Nicotine

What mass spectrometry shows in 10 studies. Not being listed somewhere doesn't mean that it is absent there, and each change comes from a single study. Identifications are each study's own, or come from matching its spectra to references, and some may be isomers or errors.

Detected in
urine (Homo sapiens); 4 studies
blood serum (Homo sapiens); 3 studies
blood plasma (Homo sapiens); 2 studies
saliva (Homo sapiens); 2 studies

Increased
saliva of adult humans | smokeless tobacco users vs non-smoking controls | 6.3× (n=52)